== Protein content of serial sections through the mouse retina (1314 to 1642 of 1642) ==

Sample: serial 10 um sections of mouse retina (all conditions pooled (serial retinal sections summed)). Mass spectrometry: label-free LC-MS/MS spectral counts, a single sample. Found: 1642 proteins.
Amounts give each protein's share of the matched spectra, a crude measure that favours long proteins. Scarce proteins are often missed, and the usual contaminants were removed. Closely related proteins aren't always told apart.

Rpa1 (Replication protein A 70 kDa DNA-binding subunit): 100 ppm; Nat10 (RNA cytidine acetyltransferase): 100 ppm; Usp47 (Ubiquitin carboxyl-terminal hydrolase 47): 100 ppm; Engase (Cytosolic endo-beta-N-acetylglucosaminidase): 100 ppm; Elovl4 (Very long chain fatty acid elongase 4): 100 ppm; Dad1 (Dolichyl-diphosphooligosaccharide--protein glycosyltransferase subunit DAD1): 100 ppm; Lancl1 (Glutathione S-transferase LANCL1): 100 ppm; Fxr1 (RNA-binding protein FXR1): 100 ppm; Celf2 (CUGBP Elav-like family member 2): 100 ppm; Nampt (Nicotinamide phosphoribosyltransferase): 100 ppm; Scrn3 (Secernin-3): 100 ppm; Etfdh (Electron transfer flavoprotein-ubiquinone oxidoreductase, mitochondrial): 100 ppm; Rps15 (Small ribosomal subunit protein uS19): 100 ppm; Fyttd1 (UAP56-interacting factor): 100 ppm; Tom1l2 (TOM1-like protein 2): 100 ppm; Fis1 (Mitochondrial fission 1 protein): 100 ppm; Thoc1 (THO complex subunit 1): 100 ppm; Dctn3 (Dynactin subunit 3): 100 ppm; Rabggta (Geranylgeranyl transferase type-2 subunit alpha): 100 ppm; Paip1 (Polyadenylate-binding protein-interacting protein 1): 100 ppm; Kifap3 (Kinesin-associated protein 3): 100 ppm; Ccdc12 (Coiled-coil domain-containing protein 12): 100 ppm; Atxn2 (Ataxin-2): 100 ppm; Cox5b (Cytochrome c oxidase subunit 5B, mitochondrial): 100 ppm; Rbm26 (RNA-binding protein 26): 100 ppm; Klhl18 (Kelch-like protein 18): 100 ppm; Mecr (Enoyl-[acyl-carrier-protein] reductase, mitochondrial): 100 ppm; Cnga3 (Cyclic nucleotide-gated channel alpha-3): 100 ppm; Ubtf (Nucleolar transcription factor 1): 100 ppm; Cog7 (Conserved oligomeric Golgi complex subunit 7): 100 ppm.
Camk2g (Calcium/calmodulin-dependent protein kinase type II subunit gamma): 100 ppm; Rangap1 (Ran GTPase-activating protein 1): 100 ppm; Atic (Bifunctional purine biosynthesis protein ATIC): 100 ppm; Slc6a20a (Sodium- and chloride-dependent transporter XTRP3A): 100 ppm; Akr7a2 (Aflatoxin B1 aldehyde reductase member 2): 100 ppm; Wdr7 (WD repeat-containing protein 7): 100 ppm; Twf1 (Twinfilin-1): 100 ppm; Arpc1a (Actin-related protein 2/3 complex subunit 1A): 100 ppm; Gm6793 (Heterogeneous nuclear ribonucleoprotein A3): 100 ppm; Nub1 (NEDD8 ultimate buster 1): 100 ppm; Nr2e3 (Photoreceptor-specific nuclear receptor): 100 ppm; Tnr (Tenascin-R): 100 ppm; Rpl29 (Large ribosomal subunit protein eL29): 100 ppm; Hm13 (Signal peptide peptidase): 100 ppm; Arhgdia (Rho GDP-dissociation inhibitor 1): 100 ppm; Golga2 (Golgin subfamily A member 2): 100 ppm; Ptgr2 (Prostaglandin reductase 2): 100 ppm; Rnpep (Aminopeptidase B): 100 ppm; Apool (MICOS complex subunit Mic27): 100 ppm; Mindy2 (Ubiquitin carboxyl-terminal hydrolase MINDY-2): 100 ppm; Arhgap1 (Rho GTPase-activating protein 1): 100 ppm; Nucb2 (Nucleobindin-2): 100 ppm; Snrpd3 (Small nuclear ribonucleoprotein Sm D3): 100 ppm; Gabpa (GA-binding protein alpha chain): 100 ppm; Mbnl2 (Muscleblind-like protein 2): 82 ppm; Tmem11 (Transmembrane protein 11, mitochondrial): 82 ppm; Fn3krp (Ketosamine-3-kinase): 82 ppm; Mindy1 (Ubiquitin carboxyl-terminal hydrolase MINDY-1): 82 ppm; Scamp1 (Secretory carrier-associated membrane protein 1): 82 ppm; Osbp (Oxysterol-binding protein 1): 82 ppm.
Galk2 (N-acetylgalactosamine kinase): 82 ppm; Cacna2d4 (Voltage-dependent calcium channel subunit alpha-2/delta-4): 82 ppm; Mcu (Calcium uniporter protein, mitochondrial): 82 ppm; Nrf1 (Nuclear respiratory factor 1): 82 ppm; Yipf3 (Protein YIPF3): 82 ppm; Tmem231 (Transmembrane protein 231): 82 ppm; Cbr4 (3-oxoacyl-[acyl-carrier-protein] reductase): 82 ppm; Tial1 (Nucleolysin TIAR): 82 ppm; Lman2l (VIP36-like protein): 82 ppm; Preb (Guanine nucleotide-exchange factor SEC12): 82 ppm; Cd81 (CD81 antigen): 82 ppm; Slc6a1 (Sodium- and chloride-dependent GABA transporter 1): 82 ppm; Tbcc (Tubulin-specific chaperone C): 82 ppm; Sec13 (Protein SEC13 homolog): 82 ppm; Eif2b2 (Translation initiation factor eIF2B subunit beta): 82 ppm; Psmd9 (26S proteasome non-ATPase regulatory subunit 9): 82 ppm; Gpd1l (Glycerol-3-phosphate dehydrogenase 1-like protein): 82 ppm; Clu (Clusterin): 82 ppm; Tpt1 (Translationally-controlled tumor protein): 82 ppm; Ndufb11 (NADH dehydrogenase [ubiquinone] 1 beta subcomplex subunit 11, mitochondrial): 82 ppm; Nup133 (Nuclear pore complex protein Nup133): 82 ppm; Dars2 (Aspartate--tRNA ligase, mitochondrial): 82 ppm; Lca5 (Lebercilin): 82 ppm; Nsun2 (RNA cytosine C(5)-methyltransferase NSUN2): 82 ppm; Smarca2 (SWI/SNF-related matrix-associated actin-dependent regulator of chromatin subfamily A member 2): 82 ppm; Zfpl1 (Zinc finger protein-like 1): 82 ppm; Cbx1 (Chromobox protein homolog 1): 82 ppm; Tmed7 (Transmembrane emp24 domain-containing protein 7): 82 ppm; Ift140 (Intraflagellar transport protein 140 homolog): 82 ppm; Rragc (Ras-related GTP-binding protein C): 82 ppm.
Rbm10 (RNA-binding protein 10): 82 ppm; Acot13 (Acyl-coenzyme A thioesterase 13): 82 ppm; Yif1b (Protein YIF1B): 82 ppm; Mtnd4 (NADH-ubiquinone oxidoreductase chain 4): 82 ppm; Acadsb (Short/branched chain specific acyl-CoA dehydrogenase, mitochondrial): 82 ppm; Phax (Phosphorylated adapter RNA export protein): 82 ppm; Mtfp1 (Mitochondrial fission process protein 1): 82 ppm; Gja8 (Gap junction alpha-8 protein): 82 ppm; Acss2 (Acetyl-coenzyme A synthetase, cytoplasmic): 82 ppm; Mpp1 (55 kDa erythrocyte membrane protein): 82 ppm; Klhl36 (Kelch-like protein 36): 82 ppm; Ndufs5 (NADH dehydrogenase [ubiquinone] iron-sulfur protein 5): 82 ppm; Nasp (Nuclear autoantigenic sperm protein): 82 ppm; Nup155 (Nuclear pore complex protein Nup155): 82 ppm; Nop16 (Nucleolar protein 16): 82 ppm; Ndufs4 (NADH dehydrogenase [ubiquinone] iron-sulfur protein 4, mitochondrial): 82 ppm; Tsfm (Elongation factor Ts, mitochondrial): 82 ppm; Fip1l1 (Pre-mRNA 3'-end-processing factor FIP1): 82 ppm; Ethe1 (Persulfide dioxygenase ETHE1, mitochondrial): 82 ppm; Gde1 (Glycerophosphodiester phosphodiesterase 1): 82 ppm; Dnaja4 (DnaJ homolog subfamily A member 4): 82 ppm; Naga (Alpha-N-acetylgalactosaminidase): 82 ppm; Prpf40a (Pre-mRNA-processing factor 40 homolog A): 82 ppm; Pum2 (Pumilio homolog 2): 82 ppm; Eps15l1 (Epidermal growth factor receptor substrate 15-like 1): 82 ppm; Gcat (2-amino-3-ketobutyrate coenzyme A ligase, mitochondrial): 82 ppm; Amacr (Alpha-methylacyl-CoA racemase): 82 ppm; Sec16a (Protein transport protein Sec16A): 82 ppm; Plrg1 (Pleiotropic regulator 1): 82 ppm; Cdc73 (Parafibromin): 82 ppm.
Acyp1 (Acylphosphatase-1): 82 ppm; Aqr (RNA helicase aquarius): 82 ppm; Agk (Acylglycerol kinase, mitochondrial): 82 ppm; Ergic3 (Endoplasmic reticulum-Golgi intermediate compartment protein 3): 82 ppm; Fam114a2 (Protein FAM114A2): 82 ppm; Rbm12 (RNA-binding protein 12): 82 ppm; Camsap1 (Calmodulin-regulated spectrin-associated protein 1): 82 ppm; Rbm25 (RNA-binding protein 25): 82 ppm; Aip (AH receptor-interacting protein): 82 ppm; Stag2 (Cohesin subunit SA-2): 82 ppm; Cfdp1 (Craniofacial development protein 1): 82 ppm; Pde8a (High affinity cAMP-specific and IBMX-insensitive 3',5'-cyclic phosphodiesterase 8A): 82 ppm; Rimoc1 (RAB7A-interacting MON1-CCZ1 complex subunit 1): 82 ppm; Yy1 (Transcriptional repressor protein YY1): 82 ppm; Myof (Myoferlin): 82 ppm; Spag7 (Sperm-associated antigen 7): 82 ppm; Mon2 (Protein MON2 homolog): 82 ppm; Fto (Alpha-ketoglutarate-dependent dioxygenase FTO): 82 ppm; Cnot10 (CCR4-NOT transcription complex subunit 10): 82 ppm; Chd7 (Chromodomain-helicase-DNA-binding protein 7): 82 ppm; Stxbp3 (Syntaxin-binding protein 3): 82 ppm; Nckap1 (Nck-associated protein 1): 82 ppm; Atrx (Transcriptional regulator ATRX): 82 ppm; Acad12 (Acyl-Coenzyme A dehydrogenase family, member 12): 82 ppm; Abat (4-aminobutyrate aminotransferase, mitochondrial): 82 ppm; Msh2 (DNA mismatch repair protein Msh2): 82 ppm; Snx1 (Sorting nexin-1): 82 ppm; Eif5 (Eukaryotic translation initiation factor 5): 82 ppm; Usp19 (Ubiquitin carboxyl-terminal hydrolase 19): 82 ppm; Iqsec1 (IQ motif and SEC7 domain-containing protein 1): 82 ppm.
Epb41l3 (Band 4.1-like protein 3): 82 ppm; Rtf1 (RNA polymerase-associated protein RTF1 homolog): 82 ppm; Gcn1 (Stalled ribosome sensor GCN1): 82 ppm; Pi4ka (Phosphatidylinositol 4-kinase alpha): 82 ppm; Phf5a (PHD finger-like domain-containing protein 5A): 82 ppm; Hsdl2 (Hydroxysteroid dehydrogenase-like protein 2): 82 ppm; Rabggtb (Geranylgeranyl transferase type-2 subunit beta): 82 ppm; Slc30a9 (Proton-coupled zinc antiporter SLC30A9, mitochondrial): 82 ppm; Pgam5 (Serine/threonine-protein phosphatase PGAM5, mitochondrial): 82 ppm; Sptbn2 (Spectrin beta chain): 82 ppm; Rida (2-iminobutanoate/2-iminopropanoate deaminase): 82 ppm; Kif1a (Kinesin-like protein KIF1A): 82 ppm; Mtch1 (Mitochondrial carrier homolog 1): 82 ppm; Ttc39c (Tetratricopeptide repeat protein 39C): 82 ppm; Gm5938 (Predicted gene 5938): 82 ppm; Hpf1 (Histone PARylation factor 1): 82 ppm; Dhx16 (Pre-mRNA-splicing factor ATP-dependent RNA helicase DHX16): 82 ppm; Bcs1l (Mitochondrial chaperone BCS1): 82 ppm; Clpx (ATP-dependent clpX-like chaperone, mitochondrial): 82 ppm; Lztfl1 (Leucine zipper transcription factor-like protein 1): 82 ppm; Tfip11 (Tuftelin-interacting protein 11): 82 ppm; Anxa6 (Annexin A6): 82 ppm; U2surp (U2 snRNP-associated SURP motif-containing protein): 62 ppm; Ate1 (Arginyl-tRNA--protein transferase 1): 62 ppm; Clasp1 (CLIP-associating protein 1): 62 ppm; Atp5f1d (ATP synthase F(1) complex subunit delta, mitochondrial): 62 ppm; Flna (Filamin-A): 62 ppm; Hnrnpdl (Heterogeneous nuclear ribonucleoprotein D-like): 62 ppm; Herc4 (Probable E3 ubiquitin-protein ligase HERC4): 62 ppm; Hnrnph2 (Heterogeneous nuclear ribonucleoprotein H2): 62 ppm.
Rnf2 (E3 ubiquitin-protein ligase RING2): 62 ppm; Gstm1 (Glutathione S-transferase Mu 1): 62 ppm; Hras (GTPase HRas): 62 ppm; Rab5b (Ras-related protein Rab-5B): 62 ppm; Luc7l (Putative RNA-binding protein Luc7-like 1): 62 ppm; Vac14 (Protein VAC14 homolog): 62 ppm; Sfr1 (Swi5-dependent recombination DNA repair protein 1 homolog): 62 ppm; Snx2 (Sorting nexin-2): 62 ppm; Dnajb11 (DnaJ homolog subfamily B member 11): 62 ppm; Tmx3 (Protein disulfide-isomerase TMX3): 62 ppm; Pogz (Pogo transposable element with ZNF domain): 62 ppm; Cfap36 (Cilia- and flagella-associated protein 36): 62 ppm; Acat2 (Acetyl-CoA acetyltransferase, cytosolic): 62 ppm; Gcc2 (GRIP and coiled-coil domain-containing protein 2): 62 ppm; Bag5 (BAG family molecular chaperone regulator 5): 62 ppm; Slco4a1 (Solute carrier organic anion transporter family member 4A1): 62 ppm; Dcaf8 (DDB1- and CUL4-associated factor 8): 62 ppm; Sf3b4 (Splicing factor 3B subunit 4): 62 ppm; Rfc3 (Replication factor C subunit 3): 62 ppm; Agap3 (Arf-GAP with GTPase, ANK repeat and PH domain-containing protein 3): 62 ppm; Ipo4 (Importin-4): 62 ppm; Cox6c (Cytochrome c oxidase subunit 6C): 62 ppm; Dpy19l1 (Protein C-mannosyl-transferase DPY19L1): 62 ppm; Ndufc2 (NADH dehydrogenase [ubiquinone] 1 subunit C2): 62 ppm; Mrps22 (Small ribosomal subunit protein mS22): 62 ppm; Elp3 (Elongator complex protein 3): 62 ppm; Rpap3 (RNA polymerase II-associated protein 3): 62 ppm; Itpa (Inosine triphosphate pyrophosphatase): 62 ppm; Ndufa8 (NADH dehydrogenase [ubiquinone] 1 alpha subcomplex subunit 8): 62 ppm; Cpsf1 (Cleavage and polyadenylation specificity factor subunit 1): 62 ppm.
Exosc9 (Exosome complex component RRP45): 62 ppm; Dazap1 (DAZ-associated protein 1): 62 ppm; Nfu1 (NFU1 iron-sulfur cluster scaffold homolog, mitochondrial): 62 ppm; Plekhb2 (Pleckstrin homology domain-containing family B member 2): 62 ppm; Arih2 (E3 ubiquitin-protein ligase ARIH2): 62 ppm; Senp7 (Sentrin-specific protease 7): 62 ppm; Slc25a29 (Mitochondrial basic amino acids transporter): 62 ppm; Wdr82 (WD repeat-containing protein 82): 62 ppm; Them6 (Protein THEM6): 62 ppm; Slc4a1ap (Solute carrier family 4 (anion exchanger), member 1, adaptor protein): 62 ppm; Akap1 (A-kinase anchor protein 1, mitochondrial): 62 ppm; Faah (Fatty-acid amide hydrolase 1): 62 ppm; Zbtb7a (Zinc finger and BTB domain-containing protein 7A): 62 ppm; Aimp1 (Aminoacyl tRNA synthase complex-interacting multifunctional protein 1): 62 ppm; Plekhf2 (Pleckstrin homology domain-containing family F member 2): 62 ppm; Gfpt1 (Glutamine--fructose-6-phosphate aminotransferase [isomerizing] 1): 62 ppm; Pcyt1a (Choline-phosphate cytidylyltransferase A): 62 ppm; Cycs (Cytochrome c, somatic): 62 ppm; Gclc (Glutamate--cysteine ligase catalytic subunit): 62 ppm; Polr2c (DNA-directed RNA polymerase II subunit RPB3): 62 ppm; Nucb1 (Nucleobindin-1): 62 ppm; Lbr (Delta(14)-sterol reductase LBR): 62 ppm; Gpatch11 (G patch domain-containing protein 11): 62 ppm; Mthfd1l (Monofunctional C1-tetrahydrofolate synthase, mitochondrial): 62 ppm; Tapt1 (Transmembrane anterior posterior transformation protein 1): 62 ppm; Srrm1 (Serine/arginine repetitive matrix protein 1): 62 ppm; Gpkow (G-patch domain and KOW motifs-containing protein): 62 ppm; Arhgef2 (Rho guanine nucleotide exchange factor 2): 62 ppm; A2m (Alpha-2-macroglobulin-P): 62 ppm; Nipbl (Nipped-B-like protein): 62 ppm.
Abhd10 (Palmitoyl-protein thioesterase ABHD10, mitochondrial): 62 ppm; Nisch (Nischarin): 62 ppm; Fam98b (Protein FAM98B): 62 ppm; Elac2 (Zinc phosphodiesterase ELAC protein 2): 62 ppm; Rwdd1 (RWD domain-containing protein 1): 62 ppm; Adgrv1 (Adhesion G-protein coupled receptor V1): 62 ppm; Dync2li1 (Cytoplasmic dynein 2 light intermediate chain 1): 62 ppm; Sin3a (Paired amphipathic helix protein Sin3a): 62 ppm; Vrk1 (Serine/threonine-protein kinase VRK1): 62 ppm; Crb2 (Protein crumbs homolog 2): 62 ppm; Hspa12a (Heat shock 70 kDa protein 12A): 62 ppm; Cluap1 (Clusterin-associated protein 1): 62 ppm; Slco1a4 (Solute carrier organic anion transporter family member 1A4): 62 ppm; Nup210 (Nuclear pore membrane glycoprotein 210): 62 ppm; Ubap2l (Ubiquitin-associated protein 2-like): 62 ppm; Prpf40b (Pre-mRNA-processing factor 40 homolog B): 62 ppm; Fcsk (L-fucose kinase): 62 ppm; Fbxo22 (F-box only protein 22): 62 ppm; Rexo4 (RNA exonuclease 4): 62 ppm; Dbnl (Drebrin-like protein): 62 ppm; Ctcf (Transcriptional repressor CTCF): 62 ppm; Sdr39u1 (Epimerase family protein SDR39U1): 62 ppm; Custos (Protein CUSTOS): 62 ppm; Gtf3c3 (General transcription factor IIIC, polypeptide 3): 62 ppm; Ppp4r2 (Serine/threonine-protein phosphatase 4 regulatory subunit 2): 62 ppm; Cadps (Calcium-dependent secretion activator 1): 62 ppm; Slc6a9 (Sodium- and chloride-dependent glycine transporter 1): 62 ppm; Gnpat (Dihydroxyacetone phosphate acyltransferase): 62 ppm; Ring1 (E3 ubiquitin-protein ligase RING1): 62 ppm; Fsd1l (FSD1-like protein): 62 ppm.
Tctn1 (Tectonic-1): 62 ppm; Ufl1 (E3 UFM1-protein ligase 1): 62 ppm; Cwf19l1 (CWF19-like protein 1): 62 ppm; Vrk3 (Serine/threonine-protein kinase VRK3): 62 ppm; Terf2ip (Telomeric repeat-binding factor 2-interacting protein 1): 62 ppm; Abcf2 (ATP-binding cassette sub-family F member 2): 62 ppm; Dnaja3 (DnaJ homolog subfamily A member 3, mitochondrial): 62 ppm; Ppil4 (Peptidyl-prolyl cis-trans isomerase-like 4): 62 ppm; Mxra7 (Matrix-remodeling-associated protein 7): 62 ppm; Rp2 (Protein XRP2): 62 ppm; Rpgrip1 (X-linked retinitis pigmentosa GTPase regulator-interacting protein 1): 62 ppm; Poldip3 (Polymerase delta-interacting protein 3): 62 ppm; Sec24b (SEC24 homolog B, COPII coat complex component): 62 ppm; Nefm (Neurofilament medium polypeptide): 62 ppm; Akap17a (A-kinase anchoring protein 17A): 62 ppm; DAG1 (Dystroglycan 1): 62 ppm; Rbp1 (Retinol-binding protein 1): 62 ppm; Erp29 (Endoplasmic reticulum resident protein 29): 62 ppm; Slc24a4 (Sodium/potassium/calcium exchanger 4): 62 ppm; Cul1 (Cullin-1): 62 ppm; C2cd5 (C2 domain-containing protein 5): 62 ppm; Znf385b (Zinc finger protein 385B): 62 ppm; Slc22a8 (Organic anion transporter 3): 62 ppm; Cmtr1 (Cap-specific mRNA (nucleoside-2'-O-)-methyltransferase 1): 62 ppm; Stt3a (Dolichyl-diphosphooligosaccharide--protein glycosyltransferase subunit STT3A): 62 ppm; Sipa1l3 (Signal-induced proliferation-associated 1-like protein 3): 62 ppm; Mtx2 (Metaxin-2): 62 ppm; Rras (Ras-related protein R-Ras): 62 ppm; Rab22a (Ras-related protein Rab-22A): 62 ppm; Urod (Uroporphyrinogen decarboxylase): 62 ppm.
Tnik (Traf2 and NCK-interacting protein kinase): 62 ppm; Trafd1 (TRAF-type zinc finger domain-containing protein 1): 62 ppm; Tut7 (Terminal uridylyltransferase 7): 62 ppm; Adam9 (Disintegrin and metalloproteinase domain-containing protein 9): 62 ppm; Wwc2 (Protein WWC2): 62 ppm; Tlcd3b (Ceramide synthase): 62 ppm; Ptgr3 (Prostaglandin reductase-3): 62 ppm; Lamp1 (Lysosome-associated membrane glycoprotein 1): 62 ppm; Efr3a (Protein EFR3 homolog A): 62 ppm; Maz (Myc-associated zinc finger protein): 62 ppm; Gtf3c5 (General transcription factor 3C polypeptide 5): 62 ppm; Exoc4 (Exocyst complex component 4): 62 ppm; Terf2 (Telomeric repeat-binding factor 2): 62 ppm; Arid1a (AT-rich interactive domain-containing protein 1A): 62 ppm; Rdh14 (Retinol dehydrogenase 14): 62 ppm; Prrc2a (Protein PRRC2A): 62 ppm; Ctbp1 (C-terminal-binding protein 1): 62 ppm; Prkg2 (cGMP-dependent protein kinase 2): 62 ppm; Galk1 (Galactokinase): 62 ppm; Pnp (Purine nucleoside phosphorylase): 62 ppm; Ehd4 (EH domain-containing protein 4): 62 ppm; Lap3 (Cytosol aminopeptidase): 62 ppm; Ube2o ((E3-independent) E2 ubiquitin-conjugating enzyme UBE2O): 62 ppm; Bcap31 (B-cell receptor-associated protein 31): 62 ppm; Adk (Adenosine kinase): 62 ppm; Faf1 (FAS-associated factor 1): 62 ppm; Rabep1 (Rab GTPase-binding effector protein 1): 62 ppm; Araf (Serine/threonine-protein kinase A-Raf): 62 ppm; Ndufb10 (NADH dehydrogenase [ubiquinone] 1 beta subcomplex subunit 10): 62 ppm.